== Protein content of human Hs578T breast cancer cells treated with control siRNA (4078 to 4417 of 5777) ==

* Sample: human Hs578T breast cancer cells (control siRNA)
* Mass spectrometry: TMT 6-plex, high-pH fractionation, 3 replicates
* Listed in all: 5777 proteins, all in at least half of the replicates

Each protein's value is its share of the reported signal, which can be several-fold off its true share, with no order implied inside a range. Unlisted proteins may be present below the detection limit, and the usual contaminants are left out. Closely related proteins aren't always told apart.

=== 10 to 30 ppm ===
gene name,protein id
AAMP,C9JEH3
AAR2,A2A2Q9
ABCA1,O95477
ABHD14A-ACY1,C9JMV9
ACTA1,P68133
ACTR1B,P42025
ADAM15,Q13444
ADAMTS2,O95450
ADGRA2,Q96PE1
ADGRL2,O95490
AGA,P20933
AGTRAP,Q6RW13
AKAP11,Q9UKA4
AKT1,P31749
AMFR,Q9UKV5
ANAPC5,Q9UJX4
ANKRD13A,Q8IZ07
ANKRD52,Q8NB46
AP3S1,Q92572
APLP2,Q06481
APOBEC3B,B0QYD3
APTX,Q7Z2E3
ARAP1,Q96P48
ARHGAP21,Q5T5U3
ARHGAP31,Q2M1Z3
ARHGEF10,O15013
ARHGEF12,Q9NZN5
ARID2,Q68CP9
ARMCX2,Q7L311
ASL,P04424
ATG5,Q9H1Y0
ATP13A2,Q9NQ11
ATRAID,Q6UW56
B4GALT1,P15291
BACC1,Q8IXM2
BAD,Q92934
BCL2L12,Q9HB09
BDH2,Q9BUT1
BMP1,P13497
BMPR2,Q13873
BOLA3,Q53S33
BPGM,P07738
BTN3A1,O00481
BUD13,Q9BRD0
BUD23,O43709
C2CD5,Q86YS7
C6orf89,Q6UWU4
CAAP1,Q9H8G2
CASC3,O15234
CCDC25,Q86WR0
CCDC9B,Q6ZUT6
CCNB2,O95067
CCNY,Q8ND76
CDC42EP3,Q9UKI2
CDH6,P55285
CDK5,Q00535
CENPF,P49454
CEP57,Q86XR8
CERCAM,Q5T4B2
CGAS,Q8N884
CGREF1,Q99674
CHCHD4,Q8N4Q1
CLIC6,Q96NY7
CLMP,Q9H6B4
CLNS1A,P54105
COG1,Q8WTW3
COG3,Q96JB2
COG5,Q9UP83
CRELD2,Q6UXH1
CYBRD1,Q53TN4
DDAH1,O94760
DDB2,Q92466
DEPTOR,Q8TB45
DERA,Q9Y315
DHDDS,Q86SQ9
DHRSX,Q8N5I4
DLC1,Q96QB1
DLGAP4,Q9Y2H0
DMAC2,Q9NW81
DMAP1,Q9NPF5
DNAJC17,Q9NVM6
DPCD,Q9BVM2
DPF3,Q92784
DPH5,Q9H2P9
DPP7,Q9UHL4
DUS3L,Q96G46
DYNC2H1,Q8NCM8
DYNLL2,Q96FJ2
ECD,O95905
ECT2,Q9H8V3
EIF4ENIF1,Q9NRA8
EIF5A2,Q9GZV4
ELOVL5,Q9NYP7
FADS1,O60427
FAM32A,Q9Y421
FGFR1OP2,Q9NVK5
FOXP1,E9PFD3
FRMD8,Q9BZ67
FUCA2,Q9BTY2
FZD1,Q9UP38
GATAD2B,Q8WXI9
GET4,Q7L5D6
GGA1,Q9UJY5
GNPNAT1,Q96EK6
GOLGA1,Q92805
GORASP1,Q9BQQ3
GPR107,Q5VW38
GPS2,I3L3Y9
GTF2E1,P29083
GTF3C5,Q9Y5Q8
GUK1,B1ANH3
HAUS1,Q96CS2
HEG1,Q9ULI3
HERC1,Q15751
HFE,Q30201
HIP1R,O75146
HMG20B,Q9P0W2
HPS6,Q86YV9
HSF1,Q00613
HSPA4L,O95757
HSPB6,O14558
INPP5K,Q9BT40
INTS13,Q9NVM9
INTS4,Q96HW7
ISOC2,Q96AB3
ITGA4,A0A087WX37
JAM3,Q9BX67
KAT7,O95251
KDM1B,Q8NB78
KDM5B,Q9UGL1
KNOP1,Q1ED39
L1CAM,P32004
LANCL2,Q9NS86
LMBRD1,Q9NUN5
LMBRD2,Q68DH5
LZTR1,Q8N653
MACROD1,Q9BQ69
MAGED1,Q9Y5V3
MALSU1,Q96EH3
MALT1,Q9UDY8
MANEA,Q5SRI9
MAPK3,P27361
MFF,Q9GZY8
MICA,Q29983
MIER1,Q8N108
MINK1,Q8N4C8
MLF2,Q15773
MLH1,P40692
MPC1,A0A087WVZ0
MRI1,Q9BV20
MRPL23,A8MYK1
MRPL35,Q9NZE8
MRPS14,O60783
MRS2,Q9HD23
MTA3,Q9BTC8
MTCL2,O94964
MTFP1,Q9UDX5
MTMR1,F8WA39
MTMR3,Q13615
MYH4,Q9Y623
NAGLU,P54802
NCOR1,O75376
NDST1,P52848
NDUFAF5,Q5TEU4
NDUFB11,Q9NX14
NECTIN1,Q15223
NEK7,Q8TDX7
NENF,Q9UMX5
NHERF1,O14745
NOB1,Q9ULX3
NQO2,P16083
NR2F6,P10588
NRP2,O60462
NSMCE3,Q96MG7
NT5DC3,Q86UY8
NUPL2,C9JYA1
NUS1,Q96E22
OGFOD3,Q6PK18
OPLAH,O14841
OSBPL3,Q9H4L5
OSBPL6,Q9BZF3
OSMR,Q99650
OSTF1,Q92882
OXSM,Q9NWU1
PAFAH1B2,P68402
PAM,P19021
PATL1,Q86TB9
PCCB,E7EX59
PDK3,Q15120
PDXP,Q96GD0
PECR,Q9BY49
PFDN5,Q99471
PGGT1B,P53609
PGM2L1,Q6PCE3
PGP,A6NDG6
PHPT1,Q9NRX4
PHYH,O14832
PIK3CD,F8W9P4
PINX1,Q96BK5
PLCD3,Q8N3E9
PNMA2,Q9UL42
POLD1,M0R2B7
POLD3,Q15054
POLR2C,P19387
POLR2J3,E2QRJ6
POTEI,P0CG38
PPIL4,Q8WUA2
PPP2R1B,P30154
PPP4C,P60510
PRIM2,P49643
PRKD1,F8WBA3
PRPSAP1,Q14558
PSMF1,Q92530
PTBP3,O95758
PTN,P21246
PTPRK,E9PGC5
PWP1,Q13610
PXMP2,Q9NR77
RAB19,A4D1S5
RAB3B,P20337
RAB4B,P61018
RAB5IF,Q9BUV8
RABGEF1,Q9UJ41
RAD1,O60671
RAD18,Q9NS91
RAI1,Q7Z5J4
RALBP1,Q15311
RASA1,P20936
RBM7,J3KPD3
RBPJ,Q06330
RHBDF2,Q6PJF5
RIOX1,Q9H6W3
RMND1,Q9NWS8
RMND5A,Q9H871
RNF214,Q8ND24
RNF25,Q96BH1
RNF5,Q99942
RPL22L1,H0Y8C2
RPL26L1,Q9UNX3
RSL24D1,Q9UHA3
RTF2,Q9BY42
RYBP,Q8N488
SAMD1,Q6SPF0
SAMHD1,Q9Y3Z3
SCFD2,Q8WU76
SCYL2,Q6P3W7
SELENON,Q9NZV5
SERF2,P84101
SETD9,Q8NE22
SHC1,P29353
SHMT1,P34896
SIKE1,Q9BRV8
SIRT3,Q9NTG7
SIRT5,Q9NXA8
SLC16A2,P36021
SLC16A7,O60669
SLC25A16,P16260
SLC25A19,Q9HC21
SLC29A1,Q99808
SLC35F6,Q8N357
SLC39A6,Q13433
SLC9A6,Q92581
SMAD2,Q15796
SMAD5,Q99717
SNX7,Q9UNH6
SP110,Q9HB58
SPR,P35270
SPTLC3,Q9NUV7
SRC,P12931
SREBF2,Q12772
SRP19,P09132
ST3GAL1,Q11201
STK17B,O94768
STX6,O43752
TAB1,Q15750
TAF10,Q12962
TAF9,Q16594
TAPT1,Q6NXT6
TBC1D24,Q9ULP9
TBC1D2B,Q9UPU7
TBC1D8B,Q0IIM8
TBK1,Q9UHD2
TFE3,P19532
TFPI,P10646
TH1L,H0UI80
THADA,Q6YHU6
THOC6,Q86W42
TJAP1,Q5JTD0
TK1,P04183
TLE3,H0YL70
TMEM147,Q9BVK8
TMEM160,Q9NX00
TMEM223,A0PJW6
TMEM30A,Q9NV96
TMEM63A,O94886
TMEM68,Q96MH6
TNFRSF12A,Q9NP84
TP53I3,Q53FA7
TPD52L1,J3KNE7
TPST2,O60704
TRAPPC11,Q7Z392
TRAPPC4,Q9Y296
TRAPPC9,Q96Q05
TREX1,Q9NSU2
TRPS1,Q9UHF7
TSC2,P49815
TSPAN6,O43657
TSSC1,A8MUM1
TTC19,Q6DKK2
TTC5,Q8N0Z6
TTI2,Q6NXR4
TXNDC17,Q9BRA2
TXNL4A,P83876
UBE2C,O00762
UBE2E1,P51965
UBE2S,Q16763
UBTD1,Q9HAC8
UBXN8,A0A087WT23
UHRF1,A0A087WTW0
USF2,Q15853
VANGL1,Q8TAA9
VPS11,A0A087WXL6
VPS13B,Q7Z7G8
VPS51,Q9UID3
VPS52,Q8N1B4
VPS8,C9JJN9
VTI1A,Q96AJ9
WASH2P,Q6VEQ5
WBP2,Q969T9
WIZ,O95785
YRDC,Q86U90
ZC3H4,Q9UPT8
ZCCHC17,A0A087WXF8
ZFX,P17010
ZMYND11,Q15326
ZNF384,Q8TF68
ZNF428,M0QXZ5
ZNF598,Q86UK7
ZNF787,Q6DD87
ZNFX1,Q9P2E3